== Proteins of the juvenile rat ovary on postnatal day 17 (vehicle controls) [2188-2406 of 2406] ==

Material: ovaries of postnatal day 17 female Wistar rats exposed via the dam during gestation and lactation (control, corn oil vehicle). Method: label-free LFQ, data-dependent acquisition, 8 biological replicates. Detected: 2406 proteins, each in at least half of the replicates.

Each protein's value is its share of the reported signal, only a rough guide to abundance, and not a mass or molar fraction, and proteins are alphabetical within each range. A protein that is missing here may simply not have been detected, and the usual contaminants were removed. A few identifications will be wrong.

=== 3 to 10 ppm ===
Acaca (Acetyl-CoA carboxylase 1); Acbd3 (Golgi resident protein GCP60); Actr10 (Actin-related protein 10); Afap1l2 (Actin filament-associated protein 1-like 2); Agl (Glycogen debranching enzyme); Akap2 (A-kinase anchor protein 2); Ap1s1; Apaf1 (Apoptotic protease-activating factor 1); Arhgap18 (Rho GTPase-activating protein 18); Arhgef7 (Rho guanine nucleotide exchange factor 7); Arid1a (AT-rich interaction domain 1A); Arih1 (E3 ubiquitin-protein ligase ARIH1); Arl2 (ADP-ribosylation factor-like protein 2); As3mt (Arsenite methyltransferase); Ash2l (ASH2 like histone lysine methyltransferase complex subunit); Asrgl1 (Isoaspartyl peptidase/L-asparaginase).
Atp1a1 (Sodium/potassium-transporting ATPase subunit alpha-1); Atp2a2 (Sarcoplasmic/endoplasmic reticulum calcium ATPase 2); Atp5mc2/Atp5mc1 (ATP synthase F(0) complex subunit C2, mitochondrial); Atp6v0d1 (V-type proton ATPase subunit); Auh (Methylglutaconyl-CoA hydratase, mitochondrial); Bphl (Biphenyl hydrolase-like (Serine hydrolase)); Brox (BRO1 domain-containing protein BROX); C1qtnf3 (Complement C1q tumor necrosis factor-related protein 3); C7; Cald1 (Non-muscle caldesmon); Carmil1 (Capping protein regulator and myosin 1 linker 1); Casp2 (Caspase-2); Casp3 (Caspase-3); Cast (Calpastatin); Cbr4 (3-oxoacyl-[acyl-carrier-protein] reductase); Cdk6 (cyclin-dependent kinase).
Clasp1 (Cytoplasmic linker associated protein 1); Cox17 (Cytochrome c oxidase copper chaperone); Cpsf1; Crabp2 (Cellular retinoic acid-binding protein 2); Cst3 (Cystatin-C); Cyb5r3 (NADH-cytochrome b5 reductase 3); Cyp51a1 (Lanosterol 14-alpha demethylase); Depdc1 (DEP domain-containing protein 1A); Diaph1 (Protein diaphanous homolog 1); Dnajc7 (DnaJ homolog subfamily C member 7); Dock1; Dtx3l (E3 ubiquitin-protein ligase); Dtymk (dTMP kinase); Edc3 (Enhancer of mRNA-decapping protein 3); Elmo2 (Engulfment and cell motility 2); Emc8 (ER membrane protein complex subunit 8).
Emd (Emerin); Epb41l5 (Band 4.1-like protein 5); Esr2 (Estrogen receptor beta); Faf1 (FAS-associated factor 1); Fam162a (Protein FAM162A); Fam50a (Family with sequence similarity 50, member A); Fbxo7 (F-box only protein 7); Fech (Ferrochelatase); Fmr1 (Fragile X messenger ribonucleoprotein 1); Fnta (Protein farnesyltransferase/geranylgeranyltransferase type-1 subunit alpha); Fto (Alpha-ketoglutarate-dependent dioxygenase FTO); Gabarapl1/Gabarap (Gamma-aminobutyric acid receptor-associated protein-like 1); Gatad2a (GATA zinc finger domain containing 2A); Gba (Glucosylceramidase); Gbp6 (Guanylate binding protein family member 6); Gfpt1 (Glutamine--fructose-6-phosphate aminotransferase [isomerizing] 1).
Ggps1 (Geranylgeranyl pyrophosphate synthase); Glg1 (Golgi apparatus protein 1); Gmppb; Gpd1 (Glycerol-3-phosphate dehydrogenase [NAD(+)], cytoplasmic); Gsta6 (Glutathione S-transferase A6); Gtf3c5 (General transcription factor 3C polypeptide 5); Gulp1 (PTB domain-containing engulfment adapter protein 1); Hagh (Hydroxyacylglutathione hydrolase, mitochondrial); Hexb (Beta-hexosaminidase subunit beta); Hint2 (Histidine triad nucleotide binding protein 2); Hip1 (Huntingtin interacting protein 1); Hpgd (15-hydroxyprostaglandin dehydrogenase [NAD(+)]); Hrg (Histidine-rich glycoprotein); Hspbp1 (Hsp70-binding protein 1); Ifgga2l1 (Interferon-gamma-inducible GTPase Ifgga3 protein); Igkvl6 (Ig-like domain-containing protein).
Ikbip (Inhibitor of nuclear factor kappa-B kinase-interacting protein); Inppl1 (Phosphatidylinositol 3,4,5-trisphosphate 5-phosphatase 2); Insr (Insulin receptor); Ints7 (Integrator complex subunit 7); Isoc2b (Isochorismatase domain containing 2b); Ivns1abp (Influenza virus NS1A binding protein); Kcmf1; Kdm3b (Lysine-specific demethylase); Klc2 (Kinesin light chain); Krt18 (Keratin, type I cytoskeletal 18); Ldah (Lipid droplet-associated hydrolase); Lima1 (LIM domain and actin-binding protein 1); Lin7c/Lin7a (Protein lin-7 homolog C); LOC100361144; LOC691828; M0RCH8.
Mapk8/Mapk9 (Mitogen-activated protein kinase 8); Mgarp (Mitochondria-localized glutamic acid-rich protein); Mms19 (MMS19 nucleotide excision repair protein); Mpc2 (Mitochondrial pyruvate carrier 2); Mrps30 (Mitochondrial ribosomal protein S30); Mrps35 (Mitochondrial ribosomal protein S35); Mrps6 (Small ribosomal subunit protein bS6m); Mycbp; Myh10 (Myosin-10); Myh11 (Myosin-11); Myo6 (Unconventional myosin-VI); Naa25 (N-alpha-acetyltransferase 25, NatB auxiliary subunit); Ndufa7 (NADH dehydrogenase [ubiquinone] 1 alpha subcomplex subunit 7); Ndufb5 (NADH dehydrogenase [ubiquinone] 1 beta subcomplex subunit 5, mitochondrial); Ndufb7 (NADH dehydrogenase [ubiquinone] 1 beta subcomplex subunit 7); Nek9.
Nhlrc2 (NHL repeat-containing protein 2); Nhlrc3 (NHL repeat containing 3); Nptn (Neuroplastin); Nudt16l1 (Tudor-interacting repair regulator protein); Nudt19 (Acyl-coenzyme A diphosphatase NUDT19); Numa1 (Nuclear mitotic apparatus protein 1); Nup58 (Nucleoporin p58/p45); Ociad2 (OCIA domain containing 2); Osbpl11 (Oxysterol-binding protein); Osbpl9 (Oxysterol-binding protein); Pald1 (Paladin); Parp14 (Poly [ADP-ribose] polymerase); Parp9 (Parp9 protein); Paxbp1 (PAX3 and PAX7 binding protein 1); Pdlim2 (PDZ and LIM domain protein 2); Pdlim4 (PDZ and LIM domain protein 4).
Pex19 (Peroxisomal biogenesis factor 19); Plin1 (Perilipin-1); Plxna4 (Plexin-A4); Plxnb2 (Plexin B2); Pmm2 (Phosphomannomutase); Pogz (Pogo transposable element with ZNF domain); Pop1 (POP1 homolog, ribonuclease P/MRP subunit); Ppp1r10 (Serine/threonine-protein phosphatase 1 regulatory subunit 10); Ppp2r1b (Serine/threonine-protein phosphatase 2A 65 kDa regulatory subunit A beta isoform); Ppp2r5c; Prkaa1 (5'-AMP-activated protein kinase catalytic subunit alpha-1); Prpf3 (U4/U6 small nuclear ribonucleoprotein Prp3); Pycard (PYD and CARD domain containing); Pygm (Glycogen phosphorylase, muscle form); Rab5a (Ras-related protein Rab-5A); Ranbp10 (RAN binding protein 10).
Ranbp3 (Ran-binding protein 3); Rap1gds1 (Rap1 GTPase-GDP dissociation stimulator 1); Rbm10 (RNA-binding protein 10); Rbm17 (Splicing factor 45); Rbm45 (RNA-binding protein 45); Rbm4b (RNA-binding protein 4B); Rbpj (Recombination signal binding protein for immunoglobulin kappa J region); Rbx1 (E3 ubiquitin-protein ligase RBX1); Rcor1 (REST corepressor 1); Rilpl1 (RILP-like protein 1); Riox2 (Ribosomal oxygenase 2); Rnase4 (Ribonuclease 4); Rrp12 (Ribosomal RNA processing 12); Sbf1 (SET binding factor 1); Sdcbp (Syntenin-1); Sec16a (Protein transport protein sec16).
Serping1 (Plasma protease C1 inhibitor); Sin3a (Paired amphipathic helix protein Sin3a); Slirp (SRA stem-loop-interacting RNA-binding protein, mitochondrial); Smad4 (Mothers against decapentaplegic homolog 4); Smarce1 (SWI/SNF-related matrix-associated actin-dependent regulator of chromatin subfamily E member 1); Smchd1 (Structural maintenance of chromosomes flexible hinge domain containing 1); Snx5 (Sorting nexin-5); Spag9 (C-Jun-amino-terminal kinase-interacting protein 4); Sphk2; Srd5a1 (3-oxo-5-alpha-steroid 4-dehydrogenase 1); Stag2 (Cohesin subunit SA); Strn4; Surf4; Syne2; Synpo (Synaptopodin); Tamm41 (Phosphatidate cytidylyltransferase, mitochondrial).
Tcn2 (Transcobalamin-2); Tex12; Tfcp2 (Transcription factor CP2); Tfrc (Transferrin receptor protein 1); Tjp1 (Tight junction protein 1); Tmem33 (Transmembrane protein 33); Tomm34 (Mitochondrial import receptor subunit TOM34); Tpm1 (Tropomyosin 1); Tppp3 (Tubulin polymerization-promoting protein family member 3); Trim5 (Tripartite motif-containing 5); Triobp; Tsr1 (Pre-rRNA-processing protein TSR1 homolog); Ubl4a (Ubiquitin-like protein 4A); Ubr4 (E3 ubiquitin-protein ligase UBR4); Usp15 (Ubiquitin carboxyl-terminal hydrolase 15); Usp4 (Ubiquitin carboxyl-terminal hydrolase 4).
Vps26b (VPS26 retromer complex component B); Vps41 (Vacuolar protein sorting-associated protein 41 homolog); Vps53; Vwa5al1 (von Willebrand factor A domain-containing protein 5A); Wdr18 (WD repeat-containing protein 18); Yap1 (Transcriptional coactivator YAP1); Zc3hav1 (Zinc finger CCCH-type antiviral protein 1); Zcchc11; Zfp326 (DBIRD complex subunit ZNF326).

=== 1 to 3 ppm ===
Atxn2 (Ataxin 2); Cggbp1 (CGG triplet repeat binding protein 1); Cpsf7 (Cleavage and polyadenylation specificity factor subunit 7); Lmod1; Mrps27 (Small ribosomal subunit protein mS27); Naprt (Nicotinate phosphoribosyltransferase); Nup43 (Nucleoporin 43); Otud4 (ubiquitinyl hydrolase 1); Pacs1 (Phosphofurin acidic cluster sorting protein 1); Pola1 (DNA polymerase alpha catalytic subunit); Ptpn1 (Tyrosine-protein phosphatase non-receptor type 1); Rbm22 (Pre-mRNA-splicing factor RBM22); Smap1 (Small ArfGAP 1); Ubap2; Wbp2 (WW domain-binding protein 2); Ythdf2 (YTH domain-containing family protein).

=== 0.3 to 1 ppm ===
Nup54 (Nuclear pore complex protein Nup54).

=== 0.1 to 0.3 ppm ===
Tcerg1 (Transcription elongation regulator 1).